== CRABP2 (Cellular retinoic acid-binding protein 2), Equus caballus ==

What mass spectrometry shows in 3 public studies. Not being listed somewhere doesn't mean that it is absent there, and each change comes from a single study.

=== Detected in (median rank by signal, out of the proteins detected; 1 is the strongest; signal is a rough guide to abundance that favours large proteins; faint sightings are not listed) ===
endometrium | rank 680 of 2000 (1 study)
common digital extensor tendon | rank 1100 of 3800 (1 study)
superficial digital flexor tendon | rank 1600 of 4600 (1 study)
deep digital flexor tendon | rank 1600 of 3900 (1 study)
myofibroblasts | rank 2000 of 3200 (1 study)

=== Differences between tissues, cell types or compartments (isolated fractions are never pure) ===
Equus caballus; deep digital flexor tendon vs common digital extensor tendon: 1.7× lower (n=19)
Equus caballus; superficial digital flexor tendon vs common digital extensor tendon: 1.7× lower (n=19)